## Homo sapiens CHID1 Chitinase domain-containing protein 1 [Q9BWS9] (entries 1 to 275 of 825)

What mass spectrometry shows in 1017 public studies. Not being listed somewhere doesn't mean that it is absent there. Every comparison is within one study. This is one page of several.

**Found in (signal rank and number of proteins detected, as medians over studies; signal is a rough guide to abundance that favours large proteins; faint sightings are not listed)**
* mammary xenograft tumor (Homo sapiens with Mus musculus) [#360 of 8100 (1 study)]
* MUTZ-3 cells [#350 of 4200 (1 study)]
* NCI-H660 cells [#570 of 9500 (1 study)]
* iPSC-derived dopaminergic neurons [#690 of 8800 (1 study)]
* K029A cells [#680 of 6600 (1 study)]
* seminal plasma [#230 of 780 (1 study)]
* rectal cancer [#540 of 4000 (1 study)]
* exocrine pancreas [#670 of 5800 (2 studies, 650 to 690)]
* bone marrow plasma cells [#630 of 4900 (2 studies, 380 to 880)]
* SNU-423 cells [#740 of 6600 (1 study)]
* stem cell-derived cardiomyocyte aggregates [#590 of 4000 (1 study)]
* bone marrow stromal stem cells [#580 of 3700 (1 study)]
* skin tumor [#800 of 6500 (1 study)]
* pancreas [#600 of 3600 (6 studies, 460 to 1600)]
* Kasumi-1 cells [#770 of 4500 (3 studies, 670 to 1400)]
* astrocytes [#860 of 5600 (1 study)]
* iPSC-derived retinal pigment epithelium [#1000 of 7600 (1 study)]
* valve interstitial cells [#1000 of 7600 (1 study)]
* semen [#430 of 1300 (2 studies, 360 to 490)]
* iPSC-derived astrocytes [#980 of 6800 (4 studies, 650 to 1900)]
* pancreatic tumor [#1100 of 8200 (2 studies, 1100 to 1200)]
* chorionic villi [#490 of 1500 (1 study)]
* pancreatic neuroendocrine neoplasm [#1100 of 7000 (1 study)]
* middle temporal gyrus [#780 of 3200 (1 study)]
* Hep3B2.1-7 cells [#1100 of 6600 (1 study)]
* olfactory mucosa [#790 of 3300 (1 study)]
* tear fluid [#720 of 2700 (6 studies, 240 to 2000)]
* astrocytes (Homo sapiens with Human immunodeficiency virus 1 with Severe acute respiratory syndrome coronavirus 2) [#1100 of 5600 (1 study)]
* LNCaP AI cells [#1200 of 6700 (1 study)]
* astrocytes (Homo sapiens with Severe acute respiratory syndrome coronavirus 2) [#1100 of 5600 (1 study)]
* pericytes [#1200 of 6500 (1 study)]
* ME-1 cells [#1100 of 5800 (1 study)]
* adrenal medulla [#730 of 2400 (1 study)]
* cultured cancer cells [#1400 of 8300 (1 study)]
* diffuse intrinsic pontine glioma cells [#860 of 3300 (1 study)]
* adrenal gland [#1200 of 6300 (3 studies, 680 to 1300)]
* 2-cell embryo [#1200 of 6100 (1 study)]
* sensorimotor cortex [#860 of 3200 (1 study)]
* fibroblasts (Homo sapiens with Human betaherpesvirus 5) [#1300 of 6900 (1 study)]
* germinal vesicle oocytes [#1200 of 6000 (1 study)]
* QH cells [#930 of 3500 (1 study)]
* leukemic stem/progenitor cells [#1400 of 7800 (1 study)]
* sperm [#910 of 3300 (8 studies, middle half 840 to 950)]
* ovary [#960 of 3600 (2 studies, 780 to 1100)]
* placenta barrier model [#1300 of 7000 (1 study)]
* aqueous humor [#630 of 1500 (2 studies, 440 to 830)]
* SW620 cells [#1300 of 6800 (3 studies, 1000 to 2000)]
* midbrain organoids [#1300 of 6300 (1 study)]
* thyroid gland [#1000 of 4100 (2 studies, 780 to 1300)]
* prostate cancer cells [#1400 of 7100 (3 studies, 800 to 2200)]
* iPSC-derived cardioids [#1100 of 4600 (1 study)]
* articular chondrocytes [#1400 of 7200 (1 study)]
* pelvis bone marrow [#1300 of 5500 (1 study)]
* MM.1S cells [#1300 of 5600 (8 studies, middle half 1000 to 1400)]
* TT cells [#1500 of 8100 (1 study)]
* 3D bone model [#990 of 3300 (1 study)]
* craniopharyngioma [#1000 of 3600 (1 study)]
* amnion [#790 of 2100 (1 study)]
* lens [#540 of 980 (1 study)]
* ovarian carcinoma [#1200 of 4400 (1 study)]
* tumor [#1400 of 6200 (1 study)]
* LS174T cells [#1400 of 6000 (1 study)]
* THP-1 cells [#1300 of 5100 (15 studies, middle half 1100 to 1800)]
* NUGC-4 cells [#860 of 2300 (1 study)]
* N/TERT-1 keratinocytes [#1500 of 6900 (1 study)]
* kidney tubulointerstitium [#1500 of 6800 (1 study)]
* Panc 10.05 cells [#1300 of 5500 (1 study)]
* microglia [#1500 of 7200 (1 study)]
* pancreatic islets [#1200 of 4700 (3 studies, 590 to 1500)]
* pelvis [#1300 of 5400 (1 study)]
* iPSC-derived midbrain progenitor cells [#1500 of 6700 (1 study)]
* AMO-1 cells [#1400 of 5300 (1 study)]
* OV231 cells [#1600 of 7200 (1 study)]
* kidney organoids [#1200 of 4200 (1 study)]
* 293T cells [#1600 of 7600 (1 study)]
* Ewing sarcoma cells [#1600 of 7300 (1 study)]
* 293T cells (Homo sapiens with Severe acute respiratory syndrome coronavirus 2) [#1700 of 7600 (1 study)]
* Tig120 fibroblasts [#1100 of 3500 (1 study)]
* LNCaP cells [#1400 of 5000 (6 studies, 930 to 1600)]
* iPSC-derived podocytes [#1100 of 3400 (1 study)]
* colorectal cancer organoids [#1500 of 6200 (3 studies, 1500 to 1800)]
* iPSC-derived macrophages [#1300 of 4500 (4 studies, 1000 to 1800)]
* SGBS preadipocytes [#990 of 2600 (1 study)]
* pancreatic β-like cell spheroids [#940 of 2400 (1 study)]
* Mono-Mac-6 cells [#1500 of 6000 (1 study)]
* inner annulus fibrosus [#610 of 970 (1 study)]
* heart left ventricle [#1600 of 6800 (2 studies)]
* peripheral blood leukemia cells [#1500 of 5600 (3 studies, 1200 to 1600)]
* mobilized peripheral blood CD34+ cells [#1800 of 8300 (1 study)]
* AML cells [#1500 of 6000 (3 studies, 1300 to 1800)]
* cerebrospinal fluid [#670 of 1200 (4 studies, 450 to 930)]
* iPSC-derived endothelial cells [#1600 of 6700 (1 study)]
* metastatic pancreatic ductal adenocarcinoma tumor [#1700 of 7000 (1 study)]
* MM6 cells [#1500 of 5900 (1 study)]
* nucleus pulposus [#580 of 830 (1 study)]
* EA.hy926 cells [#1800 of 7900 (2 studies, 1500 to 2000)]
* pancreatic duct-like organoids [#1400 of 5200 (2 studies, 1300 to 1600)]
* exocrine pancreas parenchyma [#1000 of 2500 (1 study)]
* THP-1 macrophages [#1400 of 4800 (8 studies, middle half 1200 to 1700)]
* jejunal enteroids [#1700 of 6700 (1 study)]
* monocyte-derived macrophages [#1400 of 5000 (8 studies, middle half 1100 to 1700)]
* Capan-2 cells [#1200 of 3600 (2 studies, 960 to 1500)]
* vertebra bone marrow [#1500 of 5400 (1 study)]
* OPM-2 cells [#1900 of 8100 (1 study)]
* iris [#1100 of 2800 (1 study)]
* blood [#1200 of 3400 (1 study)]
* DAOY cells [#1700 of 7000 (1 study)]
* granulosa cells [#1300 of 4000 (4 studies, 700 to 1400)]
* melanoma [#1800 of 7300 (3 studies, 1300 to 2800)]
* choroid plexus organoids [#1600 of 6300 (1 study)]
* MKL-1 cells (Homo sapiens with Merkel cell polyomavirus) [#1300 of 3900 (1 study)]
* nasal mucosa [#1300 of 4000 (1 study)]
* tear fluid and conjunctival cells [#690 of 1100 (1 study)]
* decidua [#910 of 1900 (1 study)]
* prostate cancer organoids [#1800 of 7100 (1 study)]
* enteroids [#1700 of 6300 (1 study)]
* CHME3 cells [#1300 of 3800 (1 study)]
* peripheral blood AML blasts [#1600 of 5500 (1 study)]
* LP-1 cells [#1900 of 8100 (1 study)]
* ML-2 cells [#1600 of 5800 (1 study)]
* Flp-In T-REx 293 cells [#2000 of 8300 (1 study)]
* retina [#1400 of 4100 (2 studies, 1100 to 1700)]
* cartilage chondrocytes [#1200 of 3100 (1 study)]
* bile duct [#1500 of 4600 (1 study)]
* iPSC-derived neuronal cells [#1900 of 7600 (1 study)]
* anterior lens capsule [#1600 of 5500 (1 study)]
* MOLT-4 cells [#1700 of 6100 (1 study)]
* iPSC-derived neural cells [#2000 of 8300 (1 study)]
* OMM2.3 cells [#1300 of 3300 (1 study)]
* THP-1 macrophages (Homo sapiens with Vaccinia virus) [#1900 of 7200 (1 study)]
* KMS-34 cells [#1500 of 4700 (1 study)]
* outer annulus fibrosus [#860 of 1500 (1 study)]
* ovarian tumor [#1900 of 7300 (3 studies, 1300 to 2400)]
* intestinal epithelial cell monolayers [#1700 of 5500 (1 study)]
* SK-MEL-147 cells [#2000 of 8000 (1 study)]
* synovial membrane [#1900 of 7000 (1 study)]
* cerebral organoids [#1800 of 6100 (7 studies, 830 to 3400)]
* acute myeloid leukemia cells [#1500 of 4300 (1 study)]
* MO3.13 cells [#920 of 1600 (3 studies, 280 to 1500)]
* RMG-1 cells [#1100 of 2500 (1 study)]
* SK-BR-3 cells [#1700 of 5600 (3 studies, 1000 to 3200)]
* CD34+ hematopoietic stem/progenitor cells [#1900 of 7000 (1 study)]
* pancreatic stroma [#1000 of 2000 (1 study)]
* BJ fibroblasts [#1100 of 2500 (1 study)]
* 1BR3-hTERT cells [#2000 of 7400 (1 study)]
* colon organoids [#2000 of 7500 (1 study)]
* Panc-1 cells [#1800 of 6200 (6 studies, 1300 to 2100)]
* THP-1 cells (Homo sapiens with Semliki Forest virus) [#1600 of 4900 (1 study)]
* temporal artery [#1500 of 4200 (1 study)]
* H460 cells [#1900 of 6500 (1 study)]
* BxPC-3 cells [#1400 of 3400 (2 studies, 1300 to 1400)]
* intestinal organoid monolayers (Homo sapiens with microbial community) [#1900 of 6300 (1 study)]
* retinal pigment epithelium [#2000 of 7100 (1 study)]
* limbal epithelial stem cells [#1500 of 4100 (1 study)]
* U1 cells (Homo sapiens with Human immunodeficiency virus 1) [#1900 of 6400 (1 study)]
* seminal vesicle [#1000 of 1800 (1 study)]
* differentiated neurons [#1300 of 3200 (1 study)]
* lymphoma cell lines [#2300 of 9100 (1 study)]
* Ishikawa cells [#2000 of 6800 (1 study)]
* breast [#1500 of 3900 (2 studies, 1200 to 1700)]
* colon goblet cells [#2000 of 6800 (1 study)]
* pericytes (Homo sapiens with Human immunodeficiency virus 1 with Severe acute respiratory syndrome coronavirus 2) [#1900 of 6500 (1 study)]
* occipital artery [#1600 of 4200 (1 study)]
* dermal lymphatic endothelial cells [#1600 of 4600 (1 study)]
* gastric cancer cell lines [#2100 of 7500 (1 study)]
* stem cell-derived cerebral organoids [#1800 of 5600 (1 study)]
* kidney cortex [#1600 of 4600 (2 studies, 1500 to 1800)]
* HBLAK cells [#1200 of 2400 (1 study)]
* thyroid [#1100 of 2200 (1 study)]
* MV4-11 cells [#1900 of 6300 (6 studies, 970 to 2800)]
* MEG-01 cells [#2100 of 7300 (2 studies, 1400 to 2700)]
* SaOS-2 cells [#1800 of 5400 (2 studies, 1700 to 1900)]
* skull bone marrow [#1600 of 4300 (1 study)]
* sputum [#1200 of 2200 (2 studies, 890 to 1400)]
* OCI-AML2 cells [#1800 of 5200 (2 studies, 1200 to 2400)]
* LS180 cells [#2600 of 11000 (1 study)]
* UPMM2 cells [#1300 of 3000 (1 study)]
* aortic endothelial cells [#1900 of 6100 (2 studies, 1200 to 2700)]
* KM12 cells [#1800 of 5500 (2 studies, 1700 to 1900)]
* kidney endothelial cells [#2300 of 8500 (1 study)]
* white matter [#2000 of 6900 (1 study)]
* bone marrow mesenchymal stromal cells [#1700 of 4800 (2 studies, 1300 to 2100)]
* lung [#1800 of 5300 (6 studies, 1300 to 3300)]
* prefrontal cortex [#2300 of 8500 (1 study)]
* MD55A3 cells [#2200 of 7700 (1 study)]
* DKFZ-BT66 cells [#1900 of 5700 (1 study)]
* BT-549 cells [#1900 of 5900 (4 studies, 260 to 3300)]
* SW1463 cells [#2300 of 8600 (1 study)]
* Caco-2 cells [#1700 of 4500 (5 studies, 1200 to 2500)]
* NALM-6 cells [#2300 of 8100 (1 study)]
* breast tumor [#1600 of 4400 (4 studies, 1300 to 2100)]
* pleura [#1900 of 5500 (1 study)]
* myospheres [#1200 of 2500 (1 study)]
* SK-MEL-28 cells [#2100 of 7000 (2 studies, 1800 to 2400)]
* dermal fibroblasts [#1900 of 5700 (7 studies, 1500 to 3100)]
* HFFF-TERT fibroblasts (Homo sapiens with Human betaherpesvirus 5) [#2100 of 7000 (2 studies, 1800 to 2400)]
* T-REx-293 cells [#2100 of 7100 (2 studies, 1700 to 2500)]
* GP2d cells [#2100 of 6700 (1 study)]
* melanoma tumor [#1300 of 2700 (1 study)]
* glioblastoma stem cells [#1400 of 2900 (2 studies, 1300 to 1400)]
* synovial fibroblasts [#2000 of 6000 (1 study)]
* pericytes (Homo sapiens with Severe acute respiratory syndrome coronavirus 2) [#2000 of 6500 (1 study)]
* NB4 cells [#1800 of 4900 (2 studies, 1700 to 1900)]
* VCaP cells [#2000 of 6300 (2 studies, 1900 to 2100)]
* UM-UC-3 cells [#1600 of 4100 (2 studies, 1400 to 1900)]
* mitral valve [#1400 of 3000 (1 study)]
* Huh7 cells (Homo sapiens with Severe acute respiratory syndrome coronavirus 2) [#2000 of 5900 (2 studies, 1600 to 2300)]
* glioma stem cells [#2100 of 7000 (3 studies, 550 to 2400)]
* AML blasts [#1900 of 5800 (2 studies, 1600 to 2300)]
* esophagus [#2000 of 5800 (3 studies, 1700 to 2100)]
* blood outgrowth endothelial cells [#2300 of 8300 (1 study)]
* iPSC-derived cardiac cells [#2100 of 6800 (1 study)]
* IMR-90 cells [#2200 of 7500 (1 study)]
* vertebra [#2000 of 5700 (1 study)]
* HMy2.C1R cells [#2300 of 7700 (1 study)]
* proximal tubular epithelial cells [#2100 of 6400 (1 study)]
* blastocyst [#2000 of 5800 (1 study)]
* medulloblastoma [#2300 of 7700 (2 studies, 2000 to 2500)]
* cardiac endothelial cells [#2400 of 8400 (1 study)]
* JeKo-1 cells [#1900 of 5500 (1 study)]
* D283 Med cells [#2600 of 9600 (1 study)]
* RPMI-8226 cells [#2100 of 6200 (2 studies, 1300 to 2800)]
* A2780 cells [#2300 of 7300 (3 studies, 2300 to 3100)]
* 22Rv1 cells [#2000 of 5600 (6 studies, 1700 to 3600)]
* Huh7 cells (Homo sapiens with SARS coronavirus) [#2100 of 6500 (1 study)]
* testis [#2000 of 5700 (1 study)]
* OCI-AML3 cells [#1800 of 4300 (3 studies, 1300 to 2500)]
* CD4+ CAR-T cells [#1900 of 5100 (1 study)]
* hCMEC/D3 cells [#2000 of 5500 (2 studies, 320 to 3700)]
* lymph node [#1200 of 2000 (1 study)]
* 92-1 cells [#1500 of 2900 (1 study)]
* PLB-985 cells [#2100 of 5900 (1 study)]
* low-density neutrophils [#1500 of 3200 (1 study)]
* RD cells (Homo sapiens with Enterovirus A71) [#1400 of 2600 (1 study)]
* endothelial colony forming cells [#2500 of 8300 (1 study)]
* cervical squamous cell carcinoma cells [#2200 of 6300 (1 study)]
* liver endothelial cells [#2500 of 8400 (1 study)]
* K562 cells [#2200 of 6500 (18 studies, middle half 2100 to 2700)]
* patient-derived tumoroids [#2200 of 6600 (1 study)]
* RH36 cells [#1800 of 4300 (1 study)]
* entorhinal cortex [#1900 of 4800 (1 study)]
* cortical organoids [#1900 of 4900 (4 studies, 800 to 3300)]
* HPAF-II cells [#1900 of 4900 (1 study)]
* AsPC-1 cells [#2000 of 5300 (2 studies, 1700 to 2300)]
* hepatocytes [#1600 of 3500 (7 studies, 1200 to 1800)]
* HLE-B3 cells [#1900 of 4600 (1 study)]
* pancreatic cancer cells [#2200 of 6300 (3 studies, 1500 to 2500)]
* KG-1 cells [#2200 of 6000 (1 study)]
* colon mucosa [#1800 of 4200 (3 studies, 1500 to 2300)]
* SW480 cells [#2400 of 7400 (6 studies, 1900 to 4400)]
* MCF-7 cells [#2300 of 6600 (17 studies, middle half 2000 to 2900)]
* colorectal tumor [#2200 of 6100 (3 studies, 2000 to 4200)]
* cholangiocytes [#2400 of 7500 (1 study)]
* cultured adipocytes [#2200 of 6000 (1 study)]
* jejunal mucosa [#2200 of 6400 (1 study)]
* H4 cells [#2000 of 5100 (1 study)]
* iPS cells [#1700 of 3800 (4 studies, 1300 to 5200)]
* PANC-1 and stellate cell co-culture [#1300 of 2200 (1 study)]
* OVSAHO cells [#2000 of 5000 (1 study)]
* SH-SY5Y cells [#2400 of 7100 (15 studies, middle half 1800 to 2600)]
* MRC-5 cells [#2200 of 5900 (1 study)]
* colon [#1900 of 4400 (5 studies, 1400 to 2800)]
* OECM-1 cells [#2300 of 6700 (1 study)]
* lung endothelial cells [#2600 of 8500 (1 study)]
* medulloblastoma tumor [#2600 of 8300 (1 study)]
* platelets [#1700 of 3500 (3 studies, 1100 to 1700)]
* PC-3 cells [#2200 of 5800 (10 studies, middle half 1600 to 2800)]
* jejunal enterocytes [#2200 of 6200 (1 study)]
* HFFF-TERT fibroblasts [#2300 of 6900 (2 studies, 2200 to 2500)]
* SUM159PT cells [#2100 of 5600 (5 studies, 1500 to 3900)]
* kidney [#1700 of 3600 (6 studies, 1300 to 2500)]
* BT-20 cells [#2200 of 6000 (2 studies, 1800 to 2600)]
* 451Lu cells [#1800 of 4000 (1 study)]
* KM12C cells [#2400 of 6800 (1 study)]
* CA1 region of hippocampus [#2100 of 5300 (1 study)]